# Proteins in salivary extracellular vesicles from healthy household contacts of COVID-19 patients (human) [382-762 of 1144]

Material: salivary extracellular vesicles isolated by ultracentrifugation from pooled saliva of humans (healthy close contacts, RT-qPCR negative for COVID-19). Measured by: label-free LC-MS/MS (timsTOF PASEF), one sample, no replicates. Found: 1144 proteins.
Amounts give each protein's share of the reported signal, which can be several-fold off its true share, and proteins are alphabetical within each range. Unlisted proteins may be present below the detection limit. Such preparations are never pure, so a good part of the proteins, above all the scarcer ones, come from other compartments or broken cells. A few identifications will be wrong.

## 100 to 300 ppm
Gene,Annotated in
ADH7,cytoplasm
ADSS2,cytoplasm and mitochondrion
AHCY,cytoplasm and melanosome
AKR1B10,lysosome and secreted
ALDH9A1,cytoplasm and cytosol
ALDOC,
ALOX5AP,nucleus and endoplasmic reticulum
AMPD3,
ANXA7,
APMAP,membrane
APOA2,secreted
ARF4,Golgi and membrane
ARF5,Golgi and cytoplasm
ARF6,cytoplasm and cytosol
ARG1,cytoplasm and cytoplasmic granule
ARRB2,cytoplasm and nucleus
ARRDC1,cell membrane
BAIAP2,cytoplasm and membrane
BLVRB,cytoplasm
C1QTNF3,secreted
C9,secreted and target cell membrane
CA1,cytoplasm
CA2,cytoplasm and cell membrane
CAB39,cytoplasm
CALM2,cytoplasm and cytoskeleton
CALML5,
CAPNS1,cytoplasm and cell membrane
CAPZA1,cytoplasm and cytoskeleton
CCL28,secreted
CDSN,secreted
CEACAM1,cell membrane and lateral cell membrane
CHI3L2,secreted
CLIC4,cytoplasm and cytoskeleton
CORO1C,cell membrane and cell projection
COTL1,cytoplasm and cytoskeleton
CRCT1,
CS,mitochondrion
CST3,secreted
CTSD,lysosome and melanosome
DES,cytoplasm and myofibril
DSC1,cell membrane and cell junction
DSTN,
EEF1G,
ENPP3,cell membrane and apical cell membrane
EPS8L1,cytoplasm
EPX,cytoplasmic granule
ERO1A,endoplasmic reticulum and Golgi
EVI2B,membrane
FCGR3B,cell membrane and secreted
FKBP1A,cytoplasm and cytosol
FMNL1,cytoplasm and cell membrane
FOLR1,cell membrane and apical cell membrane
FTH1,cytoplasm and lysosome
GBE1,
GBP6,cytoplasmic vesicle
GGT1,cell membrane
GMFG,
GNA11,cell membrane and cytoplasm
GNA13,cell membrane and melanosome
GNB4,
GNG2,cell membrane
GOT2,mitochondrion and cell membrane
GSR,mitochondrion and cytoplasm
GSTO1,cytoplasm and cytosol
GYS1,
H1-0,nucleus and chromosome
H1-2,nucleus and chromosome
H1-4,nucleus and chromosome
H2BC19P,nucleus and chromosome
H2BC20P,nucleus and chromosome
HLA-B,cell membrane and endoplasmic reticulum
HPX,secreted
HSP90B1,endoplasmic reticulum and sarcoplasmic reticulum lumen
IDH1,cytoplasm and cytosol
IFITM1,cell membrane and lysosome
IGHV1-2,secreted and cell membrane
IGHV2-70D,secreted and cell membrane
IGHV3-13,secreted and cell membrane
IGHV3-15,secreted and cell membrane
IGHV3-35,secreted and cell membrane
IGHV3-38,secreted and cell membrane
IGHV3-43,secreted and cell membrane
IGHV5-10-1,secreted and cell membrane
IGKV2-30,secreted and cell membrane
IGKV3D-15,secreted and cell membrane
IGLV2-11,secreted and cell membrane
IGLV3-10,secreted and cell membrane
IGLV9-49,secreted and cell membrane
IL36A,cytoplasm and secreted
ISG15,cytoplasm and secreted
IST1,cytoplasmic vesicle and cytoplasm
ITIH4,secreted
KLK1,
KLK13,secreted
KRT14,cytoplasm and nucleus
KRT6B,
KRT7,cytoplasm
KRT78,
LASP1,cytoplasm and cell cortex
LDHB,cytoplasm and mitochondrion
LTB4R,cell membrane
LY6G6C,cell membrane
MACROH2A1,nucleus and chromosome
MGP,secreted
MME,cell membrane
MUC4,cell membrane and secreted
MVP,cytoplasm and nucleus
MYO1D,cytoplasm and perikaryon
NCF4,cytoplasm and cytosol
NIBAN1,cytoplasm and membrane
NIBAN2,cytoplasm and cytosol
NME2,cytoplasm and cell projection
NPEPPS,cytoplasm and cytosol
ORM1,secreted
PARK7,cell membrane and cytoplasm
PCBP1,nucleus and cytoplasm
PDIA3,endoplasmic reticulum and melanosome
PGLYRP1,secreted and cytoplasmic granule
PI3,secreted
PLA2G2A,secreted and cell membrane
PLBD1,lysosome
PLG,secreted
PLOD1,rough endoplasmic reticulum membrane
PLS3,cytoplasm
POTEKP,cytoplasm and cytoskeleton
PRDX4,cytoplasm and endoplasmic reticulum
PRDX5,mitochondrion and cytoplasm
PROM2,apical cell membrane and basolateral cell membrane
PTPN6,cytoplasm and nucleus
RAB11B,recycling endosome membrane and cytoplasmic vesicle
RAB14,recycling endosome and early endosome membrane
RAB1B,cytoplasm and membrane
RAB21,endoplasmic reticulum and Golgi
RAB35,cell membrane and membrane
RAB3D,cell membrane
RAB5C,cell membrane and early endosome membrane
RAC1,cell membrane and melanosome
RACK1,cell membrane and cytoplasm
RARRES1,membrane and secreted
RNPEP,secreted
RPL10A,cytoplasm
RPL12,cytoplasm
RPS8,cytoplasm and membrane
S100A10,
S100A2,
SAA4,secreted
SERPINA3,secreted
SERPINB10,nucleus and cytoplasm
SFRP1,secreted
SIGLEC5,membrane
SLC15A2,apical cell membrane and cytoplasmic vesicle
SPN,membrane and cell projection
STK10,cell membrane
STOML3,cell membrane
STX7,early endosome membrane
TAGLN2,
TGM2,cytoplasm and cytosol
TMC4,membrane
TMC5,membrane
TMPRSS11D,cell membrane and secreted
TSG101,cytoplasm and early endosome membrane
TSPAN1,cell membrane and lysosome
TUBA4A,cytoplasm and cytoskeleton
TYMP,
UGP2,cytoplasm
VPS37B,late endosome membrane
YWHAG,cytoplasm and cytosol

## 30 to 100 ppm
Symbol,Annotated in
ADAM10,cell membrane and Golgi
ADGRG2,apical cell membrane
AGT,secreted
AKR1A1,cytoplasm and cytosol
ALPL,cell membrane and extracellular vesicle membrane
ANO1,apical cell membrane and presynapse
ANO6,cell membrane
ANXA13,apical cell membrane and cell membrane
ANXA8L1,
AP1B1,Golgi and cytoplasmic vesicle
AP2A1,cell membrane and membrane
APBB1IP,cell membrane and cell projection
APEX1,nucleus and nucleolus
APOD,secreted
APOE,secreted and extracellular space
APRT,cytoplasm
ARHGDIA,cytoplasm
ARPC5,cytoplasm and cytoskeleton
ATP1A1,cell membrane and basolateral cell membrane
BLVRA,cytoplasm and cytosol
BPIFA1,secreted
BPIFB4,secreted and cytoplasm
C1QA,secreted and cell surface
C4A,secreted and synapse
C4B,secreted and synapse
C5,secreted and target cell membrane
C7,secreted and target cell membrane
C8A,secreted and target cell membrane
CALML3,
CALR,endoplasmic reticulum and cytoplasm
CAPN2,cytoplasm and cell membrane
CAPS,cytoplasm
CBR1,cytoplasm
CCT2,cytoplasm
CCT3,cytoplasm
CCT6A,cytoplasm
CCT7,cytoplasm
CCT8,cytoplasm and cytoskeleton
CD101,membrane
CEACAM5,cell membrane and apical cell membrane
CES2,endoplasmic reticulum
CLIC6,cytoplasm and cell membrane
CNDP2,cytoplasm
CNN2,
COL14A1,secreted and extracellular space
COL1A2,secreted and extracellular space
COL4A2,secreted and extracellular space
CPE,cytoplasmic vesicle and secretory vesicle
CPNE1,nucleus and cytoplasm
CPPED1,cytoplasm
CXCL17,secreted
CYFIP2,cytoplasm and nucleus
CYSRT1,cornified envelope
CYSTM1,membrane
DBNL,cytoplasm and cytoskeleton
DIP2B,cell projection and dendrite
DNAH7,cytoplasm and cytoskeleton
DNAJC3,endoplasmic reticulum
DOCK2,endomembrane system and cytoplasm
DPP3,cytoplasm and cytosol
ENDOU,secreted
EPRS1,cytoplasm and cytosol
EPS8L2,cytoplasm and cell projection
ESD,cytoplasm and cytoplasmic vesicle
FPR1,cell membrane
FRK,cytoplasm and nucleus
FTL,cytoplasmic vesicle and autophagosome
FUT6,Golgi and secreted
GDI1,cytoplasm and Golgi
GNAQ,cell membrane and Golgi
GNG10,cell membrane
GNG7,cell membrane
GOT1,cytoplasm
GSTA1,cytoplasm
GSTA2,cytoplasm
GYG1,cytoplasm and nucleus
H2AC18,nucleus and chromosome
H2AC20,nucleus and chromosome
H2AC21,nucleus and chromosome
H2AC25,nucleus and chromosome
HCK,lysosome and membrane
HECTD4,membrane
HLA-DRA,cell membrane and endoplasmic reticulum
HNRNPD,nucleus and cytoplasm
HNRNPK,cytoplasm and nucleus
HNRNPU,nucleus and chromosome
HRG,secreted
IGHV1-18,secreted and cell membrane
IGHV1-46,secreted and cell membrane
IGHV2-26,secreted and cell membrane
IGHV3-64,secreted and cell membrane
IGHV4-4,secreted and cell membrane
IGKV1-6,secreted and cell membrane
IGKV2D-24,secreted and cell membrane
IGKV3-7,secreted and cell membrane
IGLV2-18,secreted and cell membrane
IGLV5-39,secreted and cell membrane
IGLV7-46,secreted and cell membrane
IL18,cytoplasm and cytosol
ILK,cell junction and focal adhesion
IMPDH2,cytoplasm and nucleus
KLK11,secreted and Golgi
KNG1,secreted and extracellular space
KPNB1,cytoplasm and nucleus
KRAS,cell membrane and endomembrane system
KRT17,cytoplasm
KRT6A,
LAMB2,secreted and extracellular space
LAMC1,secreted and extracellular space
LAMP1,lysosome and endosome membrane
LAP3,cytoplasm
LSP1,cell membrane
MAPK1,cytoplasm and cytoskeleton
MARCKSL1,cytoplasm and cytoskeleton
MDK,secreted
MGAM2,membrane
MMP8,cytoplasmic granule and secreted
MSLN,cell membrane and Golgi
MUC21,cell membrane
MYADM,membrane
MYO1B,
MYO1C,cytoplasm and nucleus
MYO1G,cell membrane and cell projection
NAPRT,cytoplasm and cytosol
NCCRP1,cytoplasm
NCKAP1L,cell membrane and cytoplasm
NDRG1,cytoplasm and cytosol
NEB,cytoplasm and myofibril
NHERF2,endomembrane system and nucleus
NUTF2,cytoplasm and cytosol
OAS2,cytoplasm and perinuclear region
PACSIN3,cytoplasm and cell membrane
PADI2,cytoplasm
PAFAH1B1,cytoplasm and cytoskeleton
PCBP2,nucleus and cytoplasm
PEF1,cytoplasm and endoplasmic reticulum
PFKL,cytoplasm
PGLS,cytoplasm
PKP1,cell junction and desmosome
PLEK,
PLEKHO2,
PON1,secreted and extracellular space
PPL,cell junction and desmosome
PPP1CB,cytoplasm and nucleus
PPP2R1A,cytoplasm and nucleus
PRKCB,cytoplasm and nucleus
PSMA6,cytoplasm and nucleus
PSMD2,
PSME1,
PSME2,
PTGR1,cytoplasm
PTMA,nucleus
PYGB,
PZP,secreted
RAB18,endoplasmic reticulum and Golgi
RAB1A,Golgi and endoplasmic reticulum
RAB27B,membrane and late endosome
RAB5B,cell membrane and early endosome membrane
RAB8B,cell membrane and cytoplasmic vesicle
RALA,cell membrane and cleavage furrow
RALB,cell membrane and midbody
RAP1A,cell membrane and cytoplasm
RAP1B,cell membrane and cytoplasm
RAP2B,recycling endosome membrane
RGS19,membrane
RNASE4,secreted
RPLP0,nucleus and cytoplasm
RPS2,cytoplasm and nucleus
RPS3A,cytoplasm and nucleus
S100A7,cytoplasm and secreted
SERPINB2,cytoplasm and secreted
SERPINC1,secreted and extracellular space
SERPIND1,
SERPINF1,secreted and melanosome
SERPINF2,secreted
SERPING1,secreted
SLC13A2,apical cell membrane
SLC2A1,cell membrane and melanosome
SLC37A2,endoplasmic reticulum
SLC5A1,apical cell membrane
SPINK5,secreted
SPINK7,secreted
SPINT1,secreted and cytoplasm
SPRR1A,cytoplasm
SPRR1B,cytoplasm
SRI,cytoplasm and sarcoplasmic reticulum membrane
SRSF1,cytoplasm and nucleus
STAT1,cytoplasm and nucleus
STX3,apical cell membrane and nucleus
SYK,cell membrane and cytoplasm
TAOK3,cytoplasm and cell membrane
TARS1,cytoplasm
TCN1,secreted
TCP1,cytoplasm and cytosol
TFF1,secreted
TIMP1,secreted
TINAGL1,secreted
TMBIM1,membrane and lysosome
TMEM30A,membrane and cell membrane
TMPRSS2,cell membrane and secreted
TOLLIP,cytoplasm and endosome
TPPP3,cytoplasm and cytoskeleton
TRIM29,cytoplasm and lysosome
TUBB,cytoplasm and cytoskeleton
TUBB4B,cytoplasm and cytoskeleton
UNC13D,cytoplasm and membrane
VNN1,cell membrane
VPS28,cell membrane and late endosome membrane
VPS35,cytoplasm and membrane
VPS4B,late endosome membrane
VSIG10L,membrane
VTA1,cytoplasm and endosome membrane
WARS1,cytoplasm
WASF2,cytoplasm and cytoskeleton